**TG 18:1_38:5**

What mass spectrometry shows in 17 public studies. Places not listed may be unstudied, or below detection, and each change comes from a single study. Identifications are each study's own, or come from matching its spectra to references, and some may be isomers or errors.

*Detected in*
blood plasma (Homo sapiens) — 4 studies
liver (Mus musculus) — 2 studies
blood serum (Bos taurus) — 1 study
melanoma xenograft tumor (Homo sapiens with Mus musculus) — 1 study
blood serum (Homo sapiens) — 1 study
umbilical cord blood plasma (Homo sapiens) — 1 study
MCF-7 cells (Homo sapiens) — 1 study
T-47D cells (Homo sapiens) — 1 study
feces (Homo sapiens) — 1 study
A549 cells (Homo sapiens) — 1 study
bone marrow-derived macrophages (Mus musculus) — 1 study
liver tumor (Mus musculus) — 1 study
blood plasma (Mus musculus) — 1 study
white adipose tissue (Myotis lucifugus) — 1 study
liver (Rattus norvegicus) — 1 study

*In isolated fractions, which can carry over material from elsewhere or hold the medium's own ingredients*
SH-SY5Y cells, endolysosomes (Homo sapiens) — 1 study

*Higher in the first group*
plasma of mice bearing A375 human melanoma xenografts; long-chain triglyceride ketogenic diet vs control diet: 1.6x (n=11)
plasma of mice bearing WM3000 human melanoma xenografts; long-chain triglyceride ketogenic diet vs control diet: 2.2x (n=12)
plasma of mice bearing WM3000 human melanoma xenografts; LCT-MCT ketogenic diet vs control diet: 2.4x (n=12)
plasma of mice bearing WM3311 human melanoma xenografts; long-chain triglyceride ketogenic diet vs control diet: 1.6x (n=10)
plasma of mice bearing WM3311 human melanoma xenografts; LCT-MCT ketogenic diet vs control diet: 1.5x (n=10)
bone marrow-derived macrophages from male C57BL/6J mice; acetylated LDL preload vs untreated: 9x (n=4)
bone marrow-derived macrophages from male C57BL/6J mice; TLR3 ligand (48 h) vs untreated: 22x (n=4)
bone marrow-derived macrophages from male C57BL/6J mice; TLR4 ligand (48 h) vs untreated: 42x (n=4)
bone marrow-derived macrophages from male C57BL/6J mice; TLR2 ligand (48 h) vs no ligand, both preloaded with acetylated LDL: 1.8x (n=4); this study has 4 more such comparisons
bone marrow-derived macrophages differentiated in culture from C57BL/6J mice; TLR3 ligand (24 h) vs untreated: 5.8x (n=4)
bone marrow-derived macrophages differentiated in culture from C57BL/6J mice; TLR4 ligand (24 h) vs untreated: 3.6x (n=4)
bone marrow-derived macrophages differentiated in culture from C57BL/6J mice; TLR3 ligand (48 h) vs untreated: 20x (n=4)
bone marrow-derived macrophages differentiated in culture from C57BL/6J mice; TLR4 ligand (48 h) vs untreated: 9.8x (n=4)
bone marrow-derived macrophages differentiated in culture from C57BL/6J mice; TLR7 ligand (48 h) vs untreated: 2.7x (n=4)
bone marrow-derived macrophages from C57BL/6J mice; TLR2 ligand (48 h) vs untreated, wild type: 2.2x (n=4)
bone marrow-derived macrophages from C57BL/6J mice; TLR3 ligand (48 h) vs untreated, wild type: 15x (n=3)
bone marrow-derived macrophages from C57BL/6J mice; TLR4 ligand (48 h) vs untreated, wild type: 13x (n=4)
bone marrow-derived macrophages from C57BL/6J mice; TLR2 ligand (48 h) vs untreated, TRIF knockout: 1.5x (n=4)
bone marrow-derived macrophages from C57BL/6J mice; TLR4 ligand (48 h) vs untreated, TRIF knockout: 4.1x (n=3)
bone marrow-derived macrophages from C57BL/6J mice; TLR3 ligand (48 h) vs untreated: 34x (n=4)
bone marrow-derived macrophages from C57BL/6J mice; TLR4 ligand (48 h) vs untreated: 13x (n=4)
bone marrow-derived macrophages from C57BL/6J mice; TLR7 ligand (48 h) vs untreated: 7.1x (n=4)
bone marrow-derived macrophages from C57BL/6J mice; TLR9 ligand (48 h) vs untreated: 2.7x (n=4)
bone marrow-derived macrophages from C57BL/6J mice; TLR4 ligand (48 h) vs untreated, in MyD88 knockout: 1.8x (n=4)
bone marrow-derived macrophages from C57BL/6J mice, wild-type; interferon-gamma vs untreated: 2.4x (n=4)
bone marrow-derived macrophages from C57BL/6J mice, wild-type; TLR3 ligand vs untreated: 12x (n=4)
bone marrow-derived macrophages from C57BL/6J mice, wild-type; TLR4 ligand vs untreated: 3.7x (n=4)
bone marrow-derived macrophages from C57BL/6J mice, wild-type; TLR4 ligand plus interferon-gamma vs untreated: 13x (n=4); this study has 2 more such comparisons
liver of adult male C57BL/6N mice; high fat diet vs control diet, both PBS injected: 8.1x (n=4)
liver of adult male mice; chronic 10% CCl4 vs olive oil control: 1.7x (n=6)
human MCF-7 breast cancer cells; giredestrant (7 days) vs DMSO: 2.8x (n=4)
human MCF-7 breast cancer cells; giredestrant (14 days) vs DMSO: 1.6x (n=4)
human MCF-7 breast cancer cells; giredestrant (1 nM, 7 days) vs DMSO: 2.2x (n=4)
human MCF-7 breast cancer cells; palbociclib (200 nM, 7 days) vs DMSO: 1.9x (n=4)
human MCF-7 breast cancer cells; giredestrant plus palbociclib (7 days) vs DMSO: 6.4x (n=4)
human T-47D breast cancer cells; giredestrant (1 nM, 7 days) vs DMSO: 1.7x (n=4)
human T-47D breast cancer cells; giredestrant plus palbociclib (7 days) vs DMSO: 1.8x (n=4)